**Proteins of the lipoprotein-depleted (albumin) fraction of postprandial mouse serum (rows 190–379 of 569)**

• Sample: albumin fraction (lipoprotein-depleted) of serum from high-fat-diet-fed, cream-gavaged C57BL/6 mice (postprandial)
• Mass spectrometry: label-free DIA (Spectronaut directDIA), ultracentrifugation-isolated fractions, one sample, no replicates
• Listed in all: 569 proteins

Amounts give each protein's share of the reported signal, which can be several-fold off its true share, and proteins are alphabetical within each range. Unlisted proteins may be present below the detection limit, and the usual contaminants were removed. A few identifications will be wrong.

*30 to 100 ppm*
Ace (Angiotensin-converting enzyme) [P09470]; Albfm1 (Albumin superfamily member 1) [F8VQ07]; Amy2a5 (Pancreatic alpha-amylase 2a5) [P00688]; Apcs (Serum amyloid P-component) [P12246]; Bche (Cholinesterase) [Q03311]; Blvrb (Flavin reductase (NADPH)) [Q923D2]; C1ra (Complement C1r-A subcomponent) [Q8CG16]; Ca1 (Carbonic anhydrase 1) [P13634].
Ca3 (Carbonic anhydrase 3) [P16015]; Cd5l (CD5 antigen-like) [Q9QWK4]; Cdh5 (Cadherin-5) [P55284]; Ces2c (Acylcarnitine hydrolase) [Q91WG0]; Ces2e (Pyrethroid hydrolase Ces2e) [Q8BK48]; Cfhr1 (Complement factor H-related 1) [Q61406]; Clec11a (C-type lectin domain family 11 member A) [O88200]; Cst3 (Cystatin-C) [P21460].
Ctsb (Cathepsin B) [P10605]; Ctse (Cathepsin E) [P70269]; Ctss (Cathepsin S) [O70370]; Ecm1 (Extracellular matrix protein 1) [Q61508]; Efemp1 (EGF-containing fibulin-like extracellular matrix protein 1) [Q8BPB5]; F7 (Coagulation factor VII) [P70375]; Fabp1 (Fatty acid-binding protein, liver) [P12710]; Fabp4 (Fatty acid-binding protein, adipocyte) [P04117].
Fah (Fumarylacetoacetase) [P35505]; Flt4 (Vascular endothelial growth factor receptor 3) [P35917]; Ggh (Gamma-glutamyl hydrolase) [Q9Z0L8]; Gpd1 (Glycerol-3-phosphate dehydrogenase [NAD(+)], cytoplasmic) [P13707]; Gpx1 (Glutathione peroxidase 1) [P11352]; H2-L (H-2 class I histocompatibility antigen, L-D alpha chain) [P01897]; Habp2 (Factor VII-activating protease) [Q8K0D2]; Icam1 (Intercellular adhesion molecule 1) [P13597].
Igfbp3 (Insulin-like growth factor-binding protein 3) [P47878]; Ighv1-15 (Immunoglobulin heavy variable 1-15) [A0A0A6YXA5]; Ighv1-43 (Immunoglobulin heavy variable V1-43) [A0A075B5V7]; Ighv1-47 (Immunoglobulin heavy variable 1-47) [A0A075B5V8]; Ighv1-5 (Immunoglobulin heavy variable V1-5) [A0A075B5T5]; Ighv1-62-1 (Immunoglobulin heavy variable 1-62-1) [A0A075B684]; Ighv1-75 (Immunoglobulin heavy variable 1-75) [A0A075B5Y2]; Ighv4-1 (Immunoglobulin heavy variable 4-1) [A0A075B5R5].
Ighv5-12 (Ig heavy chain V region 5-84) [P18525]; Ighv5-4 (Immunoglobulin heavy variable 5-4) [A0A075B5P9]; Ighv5-9 (Immunoglobulin heavy variable 5-9) [A0A075B5Q2]; Ighv6-6 (Immunoglobulin heavy variable 6-6) [A0A075B5T3]; Ighv7-1 (Immunoglobulin heavy variable 7-1) [A0A075B5S2]; Ighv7-3 (Immunoglobulin heavy variable 7-3) [A0A075B5R2]; Ighv8-5 (Immunoglobulin heavy variable V8-5) [A0A0A6YY60]; Ighv8-8 (Immunoglobulin heavy variable 8-8) [A0A0A6YXQ0].
Igkv12-38 (Immunoglobulin kappa chain variable 12-38) [A0A0G2JEI7]; Igkv12-44 (Immunoglobulin kappa variable 12-44) [A0A140T8M2]; Igkv13-85 (Immunoglobulin kappa chain variable 13-85) [A0A075B666]; Igkv16-104 (Immunoglobulin kappa variable 16-104) [A0A0B4J1I1]; Igkv4-61 (Immunoglobulin kappa chain variable 4-61) [A0A075B5M2]; Igkv4-63 (Immunoglobulin kappa variable 4-63) [A0A075B5M1]; Igkv5-37 (Immunoglobulin kappa variable 5-37) [A0A140T8N4]; Igkv6-13 (Immunoglobulin kappa variable 6-13) [A0A075B5N7].
Isg15 (Ubiquitin-like protein ISG15) [Q64339]; Lcp1 (Plastin-2) [Q61233]; Ldha (L-lactate dehydrogenase A chain) [P06151]; Lyz2 (Lysozyme C-2) [P08905]; Man1a1 (Mannosyl-oligosaccharide 1,2-alpha-mannosidase IA) [P45700]; Masp1 (Mannan-binding lectin serine protease 1) [P98064]; Mst1 (Hepatocyte growth factor-like protein) [P26928]; Mup20 (Major urinary protein 20) [Q5FW60].
Orm2 (Alpha-1-acid glycoprotein 2) [P07361]; P01675 (Ig kappa chain V-VI region XRPC 44); P03976 (Ig kappa chain V-II region 17S29.1); Pgam2 (Phosphoglycerate mutase 2) [O70250]; Pkm (Pyruvate kinase PKM) [P52480]; Pon1 (Serum paraoxonase/arylesterase 1) [P52430]; Ppia (Peptidyl-prolyl cis-trans isomerase A) [P17742]; Prdx2 (Peroxiredoxin-2) [Q61171].
Proz (Vitamin K-dependent protein Z) [Q9CQW3]; Sell (L-selectin) [P18337]; Serpina3c (Serine protease inhibitor A3C) [P29621]; Sod1 (Superoxide dismutase [Cu-Zn]) [P08228]; Sord (Sorbitol dehydrogenase) [Q64442]; Tfrc (Transferrin receptor protein 1) [Q62351]; Timp3 (Metalloproteinase inhibitor 3) [P39876]; Vcam1 (Vascular cell adhesion protein 1) [P29533].
Vnn1 (Pantetheinase) [Q9Z0K8]; Ywhaq (14-3-3 protein theta) [P68254].

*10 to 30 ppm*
Adgrf5 (Adhesion G protein-coupled receptor F5) [G5E8Q8]; Adh1 (Alcohol dehydrogenase 1) [P00329]; Apof (Apolipoprotein F) [Q91V80]; Apon (Apolipoprotein N) [G3X9D6]; B4galt1 (Beta-1,4-galactosyltransferase 1) [P15535]; Bhmt (Betaine--homocysteine S-methyltransferase 1) [O35490]; Bpgm (Bisphosphoglycerate mutase) [P15327]; C4a (Complement C4-A) [A0AAQ4VMX2]; Cd93 (Complement component C1q receptor) [O89103]; Cela1 (Chymotrypsin-like elastase family member 1) [Q91X79]; Cela2a (Chymotrypsin-like elastase family member 2A) [P05208]; Cfl2 (Cofilin-2) [P45591]; Ckm (Creatine kinase M-type) [P07310]; Clec3b (Tetranectin) [P43025]; Creb3l3 (Cyclic AMP-responsive element-binding protein 3-like protein 3) [Q91XE9]; Creg1 (Protein CREG1) [O88668].
Ctla2a (Protein CTLA-2-alpha) [P12399]; Ctrb1 (Chymotrypsinogen B) [Q9CR35]; Ctsz (Cathepsin Z) [Q9WUU7]; Cycs (Cytochrome c, somatic) [P62897]; Dpep2 (Dipeptidase 2) [Q8C255]; Eef1a1 (Elongation factor 1-alpha 1) [P10126]; Eno1 (Alpha-enolase) [P17182]; Enpep (Glutamyl aminopeptidase) [P16406]; Enpp2 (Autotaxin) [Q9R1E6]; F11 (Coagulation factor XI) [Q91Y47]; F13a1 (Coagulation factor XIII A chain) [Q8BH61]; Fgb (Fibrinogen beta chain) [Q8K0E8]; Fgg (Fibrinogen gamma chain) [Q8VCM7]; Fuca1 (Tissue alpha-L-fucosidase) [Q99LJ1]; Gapdh (Glyceraldehyde-3-phosphate dehydrogenase) [P16858]; Gda (Guanine deaminase) [Q9R111].
Ghr (Growth hormone receptor) [P16882]; Gnptg (N-acetylglucosamine-1-phosphotransferase subunit gamma) [Q6S5C2]; Grn (Progranulin) [P28798]; H2-Q4 (Histocompatibility 2, Q region locus 4) [Q8HWB2]; Hsp90b1 (Endoplasmin) [P08113]; Hspa5 (Endoplasmic reticulum chaperone BiP) [P20029]; Hspa8 (Heat shock cognate 71 kDa protein) [P63017]; Icoslg (ICOS ligand) [Q9JHJ8]; Igf1 (Insulin-like growth factor 1) [P05017]; Igfbp4 (Insulin-like growth factor-binding protein 4) [P47879]; Igfbp5 (Insulin-like growth factor-binding protein 5) [Q07079]; Ighv1-11 (Immunoglobulin heavy variable V1-11) [A0A0A6YWI9]; Ighv1-39 (Immunoglobulin heavy variable 1-39) [A0A075B5V5]; Ighv1-49 (Immunoglobulin heavy variable 1-49) [A0A075B5V9]; Ighv1-74 (Ig heavy chain V region 102) [P01750]; Ighv1-77 (Immunoglobulin heavy variable 1-77) [A0A0B4J1M0].
Ighv1-9 (Immunoglobulin heavy variable V1-9) [A0A0A6YW37]; Ighv11-1 (Immunoglobulin heavy variable 11-1) [A0A075B5R6]; Ighv2-2 (Immunoglobulin heavy variable 2-2) [A0A075B5P8]; Ighv2-5 (Immunoglobulin heavy variable 2-5) [A0A075B5Q3]; Ighv3-6 (Ig heavy chain V region 3-6) [P18531]; Ighv8-12 (Immunoglobulin heavy variable V8-12) [A0A0G2JDE1]; Ighv9-1 (Immunoglobulin heavy variable 9-1) [A0A075B5S1]; Igkv14-111 (Ig kappa chain V-V region L6) [P01638]; Igkv14-126 (Immunoglobulin kappa variable 14-126) [A0A075B5K0]; Igkv14-130 (Immunoglobulin kappa variable 14-130) [A0A0G2JF45]; Igkv4-53 (Immunoglobulin kappa variable 4-53) [A0A075B677]; Igkv4-57 (Immunoglobulin kappa variable 4-57) [A0A0A6YYE7]; Igkv6-14 (Immunoglobulin kappa variable 6-14) [A0A140T8P1]; Igkv9-124 (Immunoglobulin kappa chain variable 9-124) [A0A075B5K2]; Il18bp (Interleukin-18-binding protein) [Q9Z0M9]; Il1r2 (Interleukin-1 receptor type 2) [P27931].
Jchain (Immunoglobulin J chain) [P01592]; L1cam (Neural cell adhesion molecule L1) [P11627]; Lamp1 (Lysosome-associated membrane glycoprotein 1) [P11438]; Lamp2 (Lysosome-associated membrane glycoprotein 2) [P17047]; Lipc (Hepatic triacylglycerol lipase) [P27656]; Ltf (Lactotransferrin) [P08071]; Lyve1 (Lymphatic vessel endothelial hyaluronic acid receptor 1) [Q8BHC0]; Man2b1 (Lysosomal alpha-mannosidase) [O09159]; Mdh1 (Malate dehydrogenase, cytoplasmic) [P14152]; Me1 (NADP-dependent malic enzyme) [P06801]; Mertk (Tyrosine-protein kinase Mer) [Q60805]; Mmrn1 (Multimerin-1) [B2RPV6]; Mup21 (Major urinary protein 21) [Q80YX8]; Ncam1 (Neural cell adhesion molecule 1) [P13595]; Nme2 (Nucleoside diphosphate kinase B) [Q01768]; P01629 (Ig kappa chain V-II region 2S1.3).
P01667 (Ig kappa chain V-III region PC 6308); P03980 (Ig heavy chain V region TEPC 1017); P10404 (MLV-related proviral Env polyprotein); Park7 (Parkinson disease protein 7 homolog) [Q99LX0]; Pcyox1 (Prenylcysteine oxidase 1) [Q9CQF9]; Pmel (Melanocyte protein PMEL) [Q60696]; Postn (Periostin) [Q62009]; Prdx1 (Peroxiredoxin-1) [P35700]; Prg4 (Proteoglycan 4) [Q9JM99]; Procr (Endothelial protein C receptor) [Q64695]; Psap (Prosaposin) [Q61207]; Ptprg (Receptor-type tyrosine-protein phosphatase gamma) [Q05909]; Ran (GTP-binding nuclear protein Ran) [P62827]; Rdx (Radixin) [P26043]; Rnase4 (Ribonuclease 4) [Q9JJH1]; Saa1 (Serum amyloid A-1 protein) [P05366].
Selenbp1 (Methanethiol oxidase) [P17563]; Slc3a2 (Amino acid transporter heavy chain SLC3A2) [P10852]; Slpi (Antileukoproteinase) [P97430]; Sparcl1 (SPARC-like protein 1) [P70663]; Spp1 (Osteopontin) [P10923]; Tfpi (Tissue factor pathway inhibitor) [O54819]; Tgfbi (Transforming growth factor-beta-induced protein ig-h3) [P82198]; Thbs4 (Thrombospondin-4) [Q9Z1T2]; Tkt (Transketolase) [P40142]; Tpi1 (Triosephosphate isomerase) [P17751]; Txn (Thioredoxin) [P10639]; Umod (Uromodulin) [Q91X17].